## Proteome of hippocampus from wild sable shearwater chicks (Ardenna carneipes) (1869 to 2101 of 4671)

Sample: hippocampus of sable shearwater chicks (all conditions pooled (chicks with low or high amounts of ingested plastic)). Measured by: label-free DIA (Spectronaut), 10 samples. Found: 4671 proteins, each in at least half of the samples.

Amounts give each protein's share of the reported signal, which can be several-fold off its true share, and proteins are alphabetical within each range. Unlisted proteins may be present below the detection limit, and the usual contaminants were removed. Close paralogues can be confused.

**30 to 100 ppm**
id	description
KFV88903.1	Uncharacterized protein KIAA0930, partial
KFV88976.1	Coiled-coil domain-containing protein 132, partial
KFV89044.1	Mitogen-activated protein kinase kinase kinase kinase 5, partial
KFV89058.1	Annexin A7
KFV89196.1	Arginine and glutamate-rich protein 1-A, partial
KFV89349.1	Afadin, partial
KFV89368.1	DnaJ subfamily C member 5
KFV89442.1	Phosphoacetylglucosamine mutase, partial
KFV89551.1	hypothetical protein N327_01039, partial
KFV89765.1	ATPase family AAA domain-containing protein 1, partial
KFV89886.1	GTP-binding protein SAR1b, partial
KFV90401.1	Exportin-1, partial
KFV91134.1	Ras-related protein Rab-27A
KFV91558.1	N-acylneuraminate cytidylyltransferase, partial
KFV91606.1	NEDD8-activating enzyme E1 catalytic subunit
KFV91847.1	Protein disulfide-isomerase, partial
KFV91886.1	Tail-anchored protein insertion receptor WRB, partial
KFV92041.1	hypothetical protein N327_00249, partial
KFV92102.1	CAAX prenyl protease 1, partial
KFV92469.1	Mitochondrial Rho GTPase 1, partial
KFV93345.1	hypothetical protein N327_04784, partial
KFV93798.1	Protein transport protein Sec31A
KFV93800.1	Large neutral amino acids transporter small subunit 1, partial
KFV93979.1	Asparagine synthetase
KFV94076.1	FYVE, RhoGEF and PH domain-containing protein 4, partial
KFV94487.1	Protein SET, partial
KFV94496.1	THO complex subunit 4, partial
KFV94519.1	Surfeit locus protein 1, partial
KFV94614.1	Brain mitochondrial carrier protein 1, partial
KFV94770.1	Ankyrin repeat and MYND domain-containing protein 2, partial
KFV94957.1	hypothetical protein N327_12404, partial
KFV95040.1	Cullin-5, partial
KFV95073.1	Developmentally-regulated GTP-binding protein 1, partial
KFV95095.1	TP53-regulating kinase, partial
KFV95869.1	COP9 signalosome complex subunit 3, partial
KFV95899.1	Dolichyl-phosphate beta-glucosyltransferase, partial
KFV96463.1	S-adenosylmethionine synthase isoform type-1
KFV96780.1	DnaJ subfamily B member 6, partial
KFV96999.1	Ras GTPase-activating-like IQGAP2, partial
KFV97067.1	Cholecystokinin
KFV97160.1	MAGUK p55 subfamily member 3, partial
KFV97264.1	Tubulin gamma-1 chain, partial
KFV97359.1	Sodium-dependent neutral amino acid transporter B(0)AT2
KFV97595.1	Gamma-aminobutyric acid receptor-associated protein-like 1, partial
KFV97629.1	Receptor-type tyrosine-protein phosphatase zeta, partial
KFV98197.1	55 kDa erythrocyte membrane protein, partial
KFV98302.1	Pseudouridine-5'-monophosphatase, partial
KFV98381.1	Tyrosine-protein kinase Fyn, partial
KFV98672.1	Mitochondrial import inner membrane translocase subunit TIM14, partial
KFV98979.1	ADP/ATP translocase 1, partial
KFV99124.1	Nodal modulator 1, partial
KFV99168.1	Histone-lysine N-methyltransferase setd3, partial
KFV99256.1	Endoplasmic reticulum resident protein 44, partial
KFV99650.1	Coronin-2A
KFV99748.1	hypothetical protein N327_06671, partial
KFV99789.1	Transmembrane protein 9B, partial
KFV99795.1	Protein C9orf72
KFW00173.1	Sortilin-related receptor
KFW00495.1	Beta-galactosidase, partial
KFW00568.1	Angiotensinogen, partial
KFW00588.1	Secretory carrier-associated membrane protein 2, partial
KFW00677.1	Tumor protein p53-inducible protein 11, partial
KFW00747.1	Kinase suppressor of Ras 1, partial
KFW01029.1	Arf-GAP with coiled-coil, ANK repeat and PH domain-containing protein 2, partial
KFW01099.1	Ras-related protein Rab-22A, partial
KFW01155.1	Proteasome-associated protein ECM29, partial
KFW01184.1	High mobility group protein B2, partial
KFW01255.1	hypothetical protein N327_12364, partial
KFW01423.1	Neuroligin-1, partial
KFW01609.1	Immunoglobulin-like and fibronectin type III domain-containing protein 1
KFW01768.1	MOB-like phocein, partial
KFW01856.1	Neurofibromin, partial
KFW02044.1	Cytosol aminopeptidase, partial
KFW02110.1	RAC-alpha serine/threonine-protein kinase, partial
KFW02418.1	Voltage-dependent L-type calcium channel subunit beta-4, partial
KFW02460.1	hypothetical protein N327_10332, partial
KFW02553.1	Ras-related protein Rab-5A, partial
KFW02580.1	Ensconsin, partial
KFW02762.1	Retinoic acid receptor RXR-alpha, partial
KFW03507.1	N-chimaerin, partial
KFW03645.1	BMP/retinoic acid-inducible neural-specific protein 1, partial
KFW03692.1	Serine-threonine kinase receptor-associated protein, partial
KFW03721.1	hypothetical protein N327_04547, partial
KFW03742.1	Aspartyl/asparaginyl beta-hydroxylase, partial
KFW03804.1	hypothetical protein N327_10444, partial
KFW03977.1	Inositol polyphosphate 5-phosphatase OCRL-1, partial
KFW03997.1	MICAL-like 1, partial
KFW04020.1	Long-chain-fatty-acid--CoA ligase 3, partial
KFW04129.1	hypothetical protein N327_11343, partial
KFW04157.1	Actin-related protein 10
KFW04224.1	Lysosome membrane protein 2, partial
KFW04419.1	ADP-ribosylation factor-like 6, partial
KFW04854.1	Glia-derived nexin
KFW05177.1	hypothetical protein N327_07793, partial
KFW05479.1	Myotubularin-related protein 1, partial
KFW05492.1	Monocarboxylate transporter 1
KFW05497.1	Receptor-type tyrosine-protein phosphatase kappa, partial
KFW05533.1	Casein kinase I isoform epsilon, partial
KFW05657.1	Twinfilin-1, partial
KFW05972.1	Liprin-alpha-2, partial
KFW06158.1	Microtubule-associated proteins 1A/1B light chain 3B, partial
KFW06516.1	Mitotic checkpoint protein BUB3, partial
KFW06535.1	BRO1 domain-containing protein BROX
KFW06552.1	putative bifunctional methylenetetrahydrofolate dehydrogenase/cyclohydrolase 2, partial
KFW06588.1	Fermitin family 2, partial
KFW07029.1	Vacuolar protein sorting-associated protein 33A, partial
KFW07175.1	Signal recognition particle receptor subunit beta, partial
KFW07592.1	hypothetical protein N327_08226, partial
KFW07873.1	MAGUK p55 subfamily member 7, partial
KFW07977.1	Sterile alpha and TIR motif-containing protein 1, partial
KFW08005.1	Signal recognition particle 54 kDa protein, partial
KFW08338.1	Phosphorylase b kinase gamma catalytic chain, skeletal muscle/heart isoform
KFW08715.1	Heparin cofactor 2, partial
KFW08807.1	Thyroid hormone receptor-associated protein 3
KFW08951.1	Echinoderm microtubule-associated protein-like 1, partial
KFW09201.1	Formin-like 2, partial
KFW09319.1	Rap guanine nucleotide exchange factor 1, partial
KFW09345.1	Serine/threonine-protein kinase WNK1, partial
KFW09448.1	Synaptotagmin-10, partial
KFW09555.1	Adenine phosphoribosyltransferase, partial
KFW09793.1	Neuron navigator 3, partial
KFW09865.1	Cysteine-rich protein 1, partial
KFW09970.1	Cytoplasmic FMR1-interacting protein 1, partial
KFW10056.1	Cytochrome c oxidase protein 20, partial
KFW10243.1	Protein FAM210A, partial
KFW10363.1	m7GpppX diphosphatase, partial
KFW10810.1	RalA-binding protein 1, partial
KFW10838.1	Inositol monophosphatase 2, partial
KFW10997.1	Pleckstrin homology domain-containing family O member 1, partial
KFW11712.1	Translational activator GCN1, partial
KFW11971.1	Signal peptidase complex catalytic subunit SEC11C, partial
KFW12052.1	Vacuolar protein sorting-associated protein 11, partial
KFW12059.1	Trafficking protein particle complex subunit 3, partial
KFW12411.1	Chromodomain-helicase-DNA-binding protein 4, partial
XP_009570559.1	unconventional myosin-Ie, partial
XP_009571155.1	LOW QUALITY PROTEIN: probable E3 ubiquitin-protein ligase HECTD4
XP_009571192.1	protein phosphatase 1 regulatory subunit 21
XP_009571237.1	LOW QUALITY PROTEIN: sacsin
XP_009571332.1	formin-binding protein 1
XP_009571345.1	kinesin-like protein KIF21B, partial
XP_009571382.1	phosphatidate cytidylyltransferase 2, partial
XP_009571419.1	eukaryotic translation elongation factor 1 epsilon-1
XP_009571583.1	RNA-binding protein 39 isoform X1
XP_009571773.1	galectin-1 isoform X1
XP_009571903.1	syntaxin-6, partial
XP_009572039.1	uncharacterized protein LOC104073819, partial
XP_009572291.1	plexin-B2-like, partial
XP_009572491.1	WD repeat and FYVE domain-containing protein 1
XP_009572558.1	sister chromatid cohesion protein PDS5 homolog B, partial
XP_009572807.1	protein QIL1, partial
XP_009572951.1	plexin-A2-like
XP_009573018.1	dedicator of cytokinesis protein 4-like, partial
XP_009573111.1	dnaJ homolog subfamily C member 8, partial
XP_009573374.1	ADP-ribosylation factor-like protein 1
XP_009573565.1	breast carcinoma-amplified sequence 3, partial
XP_009574056.1	lamin-B receptor
XP_009574409.1	contactin-associated protein-like 2, partial
XP_009574450.1	alpha-mannosidase 2C1, partial
XP_009574541.1	rho guanine nucleotide exchange factor 17, partial
XP_009574701.1	integrin-linked protein kinase, partial
XP_009575022.1	GTP-binding protein 10
XP_009575093.1	Golgi apparatus protein 1-like, partial
XP_009575183.1	manganese-transporting ATPase 13A1-like, partial
XP_009575198.1	leucine-rich repeat-containing protein 16A-like, partial
XP_009575226.1	cullin-1-like, partial
XP_009575341.1	LOW QUALITY PROTEIN: trafficking protein particle complex subunit 10-like
XP_009575386.1	actin-binding LIM protein 3, partial
XP_009575568.1	protein NDRG3 isoform X2
XP_009575680.1	LOW QUALITY PROTEIN: apolipoprotein B-100-like
XP_009575911.1	LOW QUALITY PROTEIN: choline transporter-like protein 2, partial
XP_009576075.1	MICOS complex subunit mic25-a-like, partial
XP_009576433.1	contactin-3-like
XP_009576675.1	sideroflexin-1-like, partial
XP_009576871.1	ganglioside-induced differentiation-associated protein 1-like 1
XP_009577666.1	immunoglobulin-like domain-containing receptor 2
XP_009577962.1	vesicle-associated membrane protein 7 isoform X1
XP_009577968.1	dnaJ homolog subfamily B member 11, partial
XP_009578479.1	transmembrane 9 superfamily member 2, partial
XP_009578645.1	uncharacterized protein KIAA1109 homolog
XP_009578857.1	rho GTPase-activating protein 32-like, partial
XP_009578893.1	islet cell autoantigen 1-like
XP_009579174.1	ERC protein 2, partial
XP_009579345.1	crk-like protein
XP_009579941.1	rab3 GTPase-activating protein non-catalytic subunit-like, partial
XP_009579978.1	kinesin-like protein KIF3A, partial
XP_009580283.1	leucine-rich repeat-containing protein 16A-like, partial
XP_009580384.1	LOW QUALITY PROTEIN: aminoacylase-1, partial
XP_009580833.1	glypican-1, partial
XP_009580852.1	calcium/calmodulin-dependent 3',5'-cyclic nucleotide phosphodiesterase 1B-like, partial
XP_009581010.1	SRSF protein kinase 2, partial
XP_009581135.1	protein phosphatase 1H-like, partial
XP_009581446.1	LOW QUALITY PROTEIN: spermine synthase, partial
XP_009581558.1	septin-9-like, partial
XP_009582048.1	ras-specific guanine nucleotide-releasing factor 1-like, partial
XP_009582144.1	acetyl-CoA carboxylase-like, partial
XP_009582181.1	calcium-activated potassium channel subunit alpha-1-like
XP_009582186.1	neurexin-3-like, partial
XP_009582583.1	guanine nucleotide-binding protein G(s) subunit alpha-like, partial
XP_009582709.1	transmembrane emp24 domain-containing protein 10, partial
XP_009582764.1	engulfment and cell motility protein 2, partial
XP_009582766.1	diacylglycerol kinase epsilon
XP_009582856.1	LOW QUALITY PROTEIN: insulin-degrading enzyme
XP_009582930.1	twinfilin-2-like, partial
XP_009583299.1	LOW QUALITY PROTEIN: CD151 antigen-like
XP_009583310.1	LOW QUALITY PROTEIN: transcription elongation regulator 1-like
XP_009583463.1	LOW QUALITY PROTEIN: heme-binding protein 1-like, partial
XP_009583672.1	LOW QUALITY PROTEIN: phosphatidylinositide phosphatase SAC2, partial
XP_009583739.1	E3 ubiquitin-protein ligase NEDD4-like, partial
XP_009583785.1	dystrophin-like, partial
XP_009583928.1	heme-binding protein 2
XP_009584115.1	neuroblastoma-amplified sequence-like, partial
XP_009584241.1	intersectin-1-like, partial
XP_009584303.1	tight junction protein ZO-2 isoform X1
XP_009584458.1	LOW QUALITY PROTEIN: triple functional domain protein-like, partial
XP_009584658.1	tyrosine--tRNA ligase, mitochondrial, partial
XP_009584673.1	LOW QUALITY PROTEIN: trifunctional purine biosynthetic protein adenosine-3-like, partial
XP_009584784.1	formin-binding protein 1-like, partial
XP_009584815.1	nuclear receptor-binding protein 2, partial
XP_009584850.1	phosphoribosyl pyrophosphate synthase-associated protein 1
XP_009584958.1	rho GTPase-activating protein 35
XP_009585010.1	LOW QUALITY PROTEIN: coiled-coil domain-containing protein 132-like, partial
XP_009585017.1	protein kinase C delta type isoform X2
XP_009585077.1	receptor expression-enhancing protein 5, partial
XP_009585106.1	serine/threonine-protein kinase Nek1, partial
XP_009585144.1	LETM1 domain-containing protein 1, partial
XP_009585180.1	amyloid-like protein 2
XP_009585317.1	LOW QUALITY PROTEIN: protein TANC2-like, partial
XP_009585427.1	serpin H1
XP_009585607.1	disks large-associated protein 1-like
XP_009585752.1	retinol dehydrogenase 12-like, partial
XP_009585880.1	paladin-like, partial
XP_009586086.1	protein diaphanous homolog 2-like, partial
XP_009586445.1	ankyrin-3-like, partial